## Protein content of normal human endometrium collected at autopsy (1 to 395 of 3955)

Histologically normal endometrium, the glandular and stromal lining of the uterus, was obtained at autopsy. Tissue from several donors was pooled and profiled by label-free LC-MS/MS. Its composition varies with menstrual cycle stage and menopausal status, neither of which is specified.

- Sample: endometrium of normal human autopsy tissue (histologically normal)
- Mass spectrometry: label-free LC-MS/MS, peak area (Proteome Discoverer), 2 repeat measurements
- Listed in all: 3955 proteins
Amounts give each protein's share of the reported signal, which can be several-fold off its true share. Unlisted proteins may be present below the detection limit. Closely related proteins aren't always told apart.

- ACTB [P60709]; 3.9%
- ACTA2 [P62736]; 2.3%
- ALB [P02768]; 2.2%
- ACTBL2 [Q562R1]; 1.8%
- GSTP1 [P09211]; 1.4%
- HBB [P68871]; 1.2%
- GAPDH [P04406]; 1%
- ENO1 [P06733]; 0.91%
- H2AC20 [Q16777]; 0.88%
- VIM [P08670]; 0.85%
- H2AC6 [Q93077]; 0.84%
- TUBA1C [Q9BQE3]; 0.82%
- EEF1A1 [P68104]; 0.77%
- PFN1 [P07737]; 0.76%
- HSP90AB1 [P08238]; 0.65%
- TUBA4A [P68366]; 0.64%
- HSP90AA1 [P07900]; 0.64%
- H2BC1 [Q96A08]; 0.6%
- H4C1 [P62805]; 0.58%
- TPI1 [P60174]; 0.58%
- PRDX1 [Q06830]; 0.57%
- H2BC12 [O60814]; 0.54%
- H2BC26 [Q8N257]; 0.54%
- HSPA1B [P0DMV9]; 0.53%
- PPIA [P62937]; 0.53%
- YWHAZ [P63104]; 0.51%
- TUBB2A [Q13885]; 0.51%
- TUBB2B [Q9BVA1]; 0.51%
- TUBB [P07437]; 0.51%
- TUBB4B [P68371]; 0.51%
- HSPA5 [P11021]; 0.5%
- HBD [P02042]; 0.47%
- MDH2 [P40926]; 0.45%
- TUBB4A [P04350]; 0.44%
- TUBB3 [Q13509]; 0.44%
- PRDX2 [P32119]; 0.44%
- HNRNPK [P61978]; 0.43%
- YWHAE [P62258]; 0.39%
- HBA1 [P69905]; 0.39%
- EEF1A2 [Q05639]; 0.38%
- PGK1 [P00558]; 0.37%
- PRDX5 [P30044]; 0.37%
- SOD1 [P00441]; 0.37%
- PKM [P14618]; 0.37%
- HSPA8 [P11142]; 0.34%
- ENO3 [P13929]; 0.34%
- HSPA2 [P54652]; 0.33%
- HSPB1 [P04792]; 0.32%
- TKT [P29401]; 0.31%
- ACTN4 [O43707]; 0.3%
- ACTN1 [P12814]; 0.3%
- HSPA6 [P17066]; 0.29%
- DES [P17661]; 0.28%
- CALR [P27797]; 0.28%
- ENO2 [P09104]; 0.27%
- GSN [P06396]; 0.27%
- NEFL [P07196]; 0.26%
- NEFH [P12036]; 0.26%
- GPI [P06744]; 0.26%
- LDHC [P07864]; 0.25%
- YWHAQ [P27348]; 0.25%
- CALM2 [P0DP24]; 0.25%
- TRAP1 [Q12931]; 0.24%
- ATP5F1B [P06576]; 0.24%
- RPLP2 [P05387]; 0.24%
- ANXA1 [P04083]; 0.23%
- S100A11 [P31949]; 0.23%
- PKLR [P30613]; 0.23%
- H2AC21 [Q8IUE6]; 0.23%
- TPM4 [P67936]; 0.22%
- HSPD1 [P10809]; 0.22%
- TUBB6 [Q9BUF5]; 0.21%
- HNRNPD [Q14103]; 0.21%
- TPM3 [P06753]; 0.21%
- TPM1 [P09493]; 0.21%
- TPM2 [P07951]; 0.21%
- CLIC1 [O00299]; 0.21%
- UBA1 [P22314]; 0.2%
- HNRNPA2B1 [P22626]; 0.2%
- MYL6B [P14649]; 0.2%
- HNRNPAB [Q99729]; 0.2%
- LDHB [P07195]; 0.2%
- HADHA [P40939]; 0.2%
- HNRNPH1 [P31943]; 0.2%
- CFL1 [P23528]; 0.19%
- HSPA1L [P34931]; 0.19%
- S100A6 [P06703]; 0.19%
- TAGLN [Q01995]; 0.19%
- IGHG1 [P01857]; 0.19%
- YWHAB [P31946]; 0.19%
- NCL [P19338]; 0.18%
- MDH1 [P40925]; 0.18%
- HSP90B1 [P14625]; 0.18%
- AHNAK [Q09666]; 0.18%
- PRDX6 [P30041]; 0.18%
- NME2 [P22392]; 0.18%
- NPM1 [P06748]; 0.18%
- PCBP1 [Q15365]; 0.18%
- H2AX [P16104]; 0.18%
- PRPH [P41219]; 0.18%
- CNN1 [P51911]; 0.18%
- HBG1 [P69891]; 0.18%
- HBE1 [P02100]; 0.18%
- HBG2 [P69892]; 0.18%
- HSPA9 [P38646]; 0.18%
- LDHA [P00338]; 0.18%
- PDIA3 [P30101]; 0.17%
- NME1 [P15531]; 0.17%
- YWHAG [P61981]; 0.17%
- ALDOA [P04075]; 0.17%
- MIF [P14174]; 0.16%
- PDIA6 [Q15084]; 0.16%
- RPSA [P08865]; 0.16%
- PARK7 [Q99497]; 0.16%
- FLNA [P21333]; 0.16%
- KRT8 [P05787]; 0.15%
- HNRNPH2 [P55795]; 0.15%
- APEX1 [P27695]; 0.15%
- H2AZ1 [P0C0S5]; 0.15%
- PGAM1 [P18669]; 0.15%
- HSP90AB3P [Q58FF7]; 0.15%
- NEFM [P07197]; 0.14%
- INA [Q16352]; 0.14%
- ANXA5 [P08758]; 0.14%
- S100A4 [P26447]; 0.14%
- YWHAH [Q04917]; 0.14%
- PEBP1 [P30086]; 0.14%
- TF [P02787]; 0.14%
- SFN [P31947]; 0.14%
- GDI2 [P50395]; 0.14%
- ATP5F1A [P25705]; 0.14%
- BCAT1 [P54687]; 0.14%
- TMSB4X [P62328]; 0.14%
- ANXA2 [P07355]; 0.14%
- IDH1 [O75874]; 0.14%
- EEF1B2 [P24534]; 0.13%
- HADHB [P55084]; 0.13%
- HSPE1 [P61604]; 0.13%
- KRT7 [P08729]; 0.13%
- ARHGDIA [P52565]; 0.13%
- GANAB [Q14697]; 0.13%
- MYL6 [P60660]; 0.12%
- ACADVL [P49748]; 0.12%
- HNRNPC [P07910]; 0.12%
- ACTR3 [P61158]; 0.12%
- HNRNPA1 [P09651]; 0.12%
- P4HB [P07237]; 0.12%
- TXN [P10599]; 0.12%
- RPLP0 [P05388]; 0.12%
- VCP [P55072]; 0.11%
- CAPZA1 [P52907]; 0.11%
- CSRP1 [P21291]; 0.11%
- SFPQ [P23246]; 0.11%
- H1-3 [P16402]; 0.11%
- H1-4 [P10412]; 0.11%
- MACROH2A1 [O75367]; 0.11%
- RACK1 [P63244]; 0.11%
- XRCC6 [P12956]; 0.11%
- IGHG3 [P01860]; 0.11%
- LGALS1 [P09382]; 0.11%
- RPS8 [P62241]; 0.11%
- NME2P1 [O60361]; 0.11%
- SET [Q01105]; 0.11%
- AHCY [P23526]; 0.1%
- SRSF3 [P84103]; 0.1%
- SERPINH1 [P50454]; 0.1%
- TAGLN2 [P37802]; 0.1%
- RPLP1 [P05386]; 0.1%
- PPA1 [Q15181]; 0.098%
- KRT85 [P78386]; 0.096%
- AMY2B [P19961]; 0.096%
- AMY1A [P04745]; 0.096%
- GLUD1 [P00367]; 0.094%
- TUFM [P49411]; 0.094%
- ILF2 [Q12905]; 0.093%
- EEF2 [P13639]; 0.093%
- LGALS3 [P17931]; 0.092%
- PCBP2 [Q15366]; 0.09%
- HMGB1 [P09429]; 0.09%
- ALDH7A1 [P49419]; 0.088%
- HNRNPU [Q00839]; 0.088%
- PRDX3 [P30048]; 0.087%
- CANX [P27824]; 0.086%
- CTSB [P07858]; 0.086%
- CS [O75390]; 0.086%
- CFL2 [Q9Y281]; 0.085%
- GRHPR [Q9UBQ7]; 0.083%
- CBR1 [P16152]; 0.083%
- PRKCSH [P14314]; 0.083%
- AMY2A [P04746]; 0.082%
- IGKC [P01834]; 0.082%
- GFAP [P14136]; 0.081%
- PPIB [P23284]; 0.081%
- CAND1 [Q86VP6]; 0.081%
- HNRNPDL [O14979]; 0.08%
- HPX [P02790]; 0.08%
- FH [P07954]; 0.08%
- KRT79 [Q5XKE5]; 0.079%
- RPS3 [P23396]; 0.079%
- PRDX4 [Q13162]; 0.079%
- KRT6A [P02538]; 0.077%
- KRT6B [P04259]; 0.077%
- KRT5 [P13647]; 0.077%
- HP1BP3 [Q5SSJ5]; 0.076%
- AKR1A1 [P14550]; 0.076%
- HNRNPM [P52272]; 0.076%
- ANXA4 [P09525]; 0.076%
- PDIA4 [P13667]; 0.075%
- CLTC [Q00610]; 0.074%
- SUMO2 [P61956]; 0.074%
- HNRNPR [O43390]; 0.074%
- SUMO3 [P55854]; 0.074%
- HNRNPF [P52597]; 0.074%
- ACO2 [Q99798]; 0.073%
- RPS5 [P46782]; 0.073%
- RPL7A [P62424]; 0.073%
- ACTN2 [P35609]; 0.073%
- ACTN3 [Q08043]; 0.073%
- SUCLG1 [P53597]; 0.072%
- RBMX [P38159]; 0.072%
- PCBP3 [P57721]; 0.072%
- MSLN [Q13421]; 0.071%
- PGLS [O95336]; 0.07%
- GLUD2 [P49448]; 0.07%
- SYNCRIP [O60506]; 0.069%
- RPS13 [P62277]; 0.069%
- STIP1 [P31948]; 0.068%
- RPL18 [Q07020]; 0.068%
- RPL23 [P62829]; 0.068%
- IGHG4 [P01861]; 0.068%
- ALDOC [P09972]; 0.067%
- VCL [P18206]; 0.067%
- RBMXL1 [Q96E39]; 0.066%
- CSTB [P04080]; 0.066%
- DPYSL2 [Q16555]; 0.065%
- KRT19 [P08727]; 0.065%
- DEFA3 [P59666]; 0.065%
- SSB [P05455]; 0.065%
- MYH9 [P35579]; 0.064%
- DDAH2 [O95865]; 0.064%
- ANP32A [P39687]; 0.064%
- SRSF7 [Q16629]; 0.063%
- DPYSL3 [Q14195]; 0.063%
- RPL12 [P30050]; 0.063%
- IQGAP1 [P46940]; 0.063%
- CRIP2 [P52943]; 0.062%
- SELENBP1 [Q13228]; 0.062%
- ALDH2 [P05091]; 0.062%
- ALDH1A1 [P00352]; 0.062%
- HSD17B10 [Q99714]; 0.062%
- KHSRP [Q92945]; 0.061%
- IDH2 [P48735]; 0.061%
- TXNDC17 [Q9BRA2]; 0.061%
- PTBP1 [P26599]; 0.061%
- DLD [P09622]; 0.061%
- ASRGL1 [Q7L266]; 0.06%
- PRKDC [P78527]; 0.06%
- SUB1 [P53999]; 0.06%
- PDXK [O00764]; 0.06%
- PGM1 [P36871]; 0.059%
- RAB4B [P61018]; 0.058%
- RAB37 [Q96AX2]; 0.058%
- RAB12 [Q6IQ22]; 0.058%
- RAB43 [Q86YS6]; 0.058%
- RAB33B [Q9H082]; 0.058%
- RAB39B [Q96DA2]; 0.058%
- RAB30 [Q15771]; 0.058%
- EPHX1 [P07099]; 0.058%
- CNDP2 [Q96KP4]; 0.057%
- DECR1 [Q16698]; 0.057%
- TLN1 [Q9Y490]; 0.057%
- LMNA [P02545]; 0.056%
- HNRNPA3 [P51991]; 0.056%
- PSME1 [Q06323]; 0.056%
- RPL6 [Q02878]; 0.056%
- SLC25A5 [P05141]; 0.056%
- H3-3A [P84243]; 0.055%
- H3C15 [Q71DI3]; 0.055%
- ARF3 [P61204]; 0.055%
- HSP90AB4P [Q58FF6]; 0.055%
- FLNB [O75369]; 0.055%
- RAN [P62826]; 0.055%
- GSTK1 [Q9Y2Q3]; 0.055%
- CKMT1A [P12532]; 0.054%
- ADH5 [P11766]; 0.054%
- RPL7 [P18124]; 0.054%
- ILF3 [Q12906]; 0.054%
- RPS12 [P25398]; 0.053%
- PGD [P52209]; 0.053%
- ATIC [P31939]; 0.053%
- HSP90AA5P [Q58FG0]; 0.053%
- EIF4A2 [Q14240]; 0.053%
- CBR3 [O75828]; 0.052%
- ST13 [P50502]; 0.052%
- AK2 [P54819]; 0.052%
- PGAM2 [P15259]; 0.052%
- PSPC1 [Q8WXF1]; 0.052%
- RPS2 [P15880]; 0.052%
- AKR1B1 [P15121]; 0.051%
- PTGR1 [Q14914]; 0.051%
- KRT77 [Q7Z794]; 0.051%
- HSPA4 [P34932]; 0.051%
- RPS9 [P46781]; 0.051%
- MTPN [P58546]; 0.051%
- SLC25A6 [P12236]; 0.051%
- DHX9 [Q08211]; 0.05%
- EIF4A1 [P60842]; 0.05%
- S100A13 [Q99584]; 0.049%
- CAPN1 [P07384]; 0.049%
- FUS [P35637]; 0.049%
- RPL11 [P62913]; 0.049%
- WDR1 [O75083]; 0.049%
- NPC2 [P61916]; 0.049%
- IGHG2 [P01859]; 0.049%
- HPGD [P15428]; 0.049%
- RPL27A [P46776]; 0.049%
- GATD3B [A0A0B4J2D5]; 0.049%
- VDAC3 [Q9Y277]; 0.048%
- CAPG [P40121]; 0.048%
- C1QBP [Q07021]; 0.048%
- RPS16 [P62249]; 0.048%
- XRCC5 [P13010]; 0.048%
- GPX1 [P07203]; 0.047%
- NAXE [Q8NCW5]; 0.047%
- CNPY2 [Q9Y2B0]; 0.047%
- ANP32B [Q92688]; 0.046%
- TRIM28 [Q13263]; 0.046%
- PFKL [P17858]; 0.046%
- CYCS [P99999]; 0.046%
- MYH11 [P35749]; 0.045%
- RAB1A [P62820]; 0.045%
- RAB1B [Q9H0U4]; 0.045%
- ARF4 [P18085]; 0.045%
- MSN [P26038]; 0.045%
- LPP [Q93052]; 0.045%
- ERP44 [Q9BS26]; 0.045%
- DYNC1H1 [Q14204]; 0.045%
- ARF5 [P84085]; 0.045%
- RBMXL2 [O75526]; 0.044%
- HNRNPL [P14866]; 0.044%
- PTGES3 [Q15185]; 0.044%
- RPS18 [P62269]; 0.044%
- RPS20 [P60866]; 0.044%
- ECH1 [Q13011]; 0.044%
- AIFM1 [O95831]; 0.044%
- RPL21 [P46778]; 0.044%
- RAB3C [Q96E17]; 0.043%
- RAB3A [P20336]; 0.043%
- RAB3B [P20337]; 0.043%
- RPN1 [P04843]; 0.043%
- PHGDH [O43175]; 0.043%
- SLC25A4 [P12235]; 0.043%
- DPP3 [Q9NY33]; 0.043%
- PDLIM1 [O00151]; 0.043%
- MYH14 [Q7Z406]; 0.043%
- RAB15 [P59190]; 0.043%
- RAB35 [Q15286]; 0.043%
- EEF1D [P29692]; 0.043%
- HNRNPA0 [Q13151]; 0.043%
- PPA2 [Q9H2U2]; 0.043%
- RHOA [P61586]; 0.043%
- RHOC [P08134]; 0.043%
- RPL23A [P62750]; 0.043%
- HSD17B4 [P51659]; 0.043%
- RPS27A [P62979]; 0.043%
- S100A9 [P06702]; 0.043%
- UQCRC1 [P31930]; 0.042%
- CAP1 [Q01518]; 0.042%
- RPL29 [P47914]; 0.042%
- LCN2 [P80188]; 0.042%
- PPP1CB [P62140]; 0.042%
- RPS14 [P62263]; 0.042%
- CKMT2 [P17540]; 0.042%
- CCT2 [P78371]; 0.041%
- VCAN [P13611]; 0.041%
- GART [P22102]; 0.041%
- C3 [P01024]; 0.041%
- LGALS3BP [Q08380]; 0.041%
- CRIP1 [P50238]; 0.041%
- RPS3A [P61247]; 0.041%
- EEF1G [P26641]; 0.041%
- NIPSNAP2 [O75323]; 0.041%
- ELAVL1 [Q15717]; 0.041%
- RPS19 [P39019]; 0.041%
- RPL14 [P50914]; 0.041%
- PARP1 [P09874]; 0.04%
- PPP1CA [P62136]; 0.04%
- PPP1CC [P36873]; 0.04%
- SLC25A31 [Q9H0C2]; 0.04%
- SRSF2 [Q01130]; 0.039%
- PBK [Q96KB5]; 0.039%
- RBP1 [P09455]; 0.039%
- GAA [P10253]; 0.039%
- RPS25 [P62851]; 0.039%
- DDX17 [Q92841]; 0.039%

The most abundant proteins are broadly expressed cytoskeletal, glycolytic (GAPDH, ENO1, TPI1, PGK1, PKM) and chaperone proteins, with few endometrium-specific markers near the top. Glutathione S-transferase P (GSTP1) ranks unusually high. Albumin and hemoglobin indicate retained blood and plasma.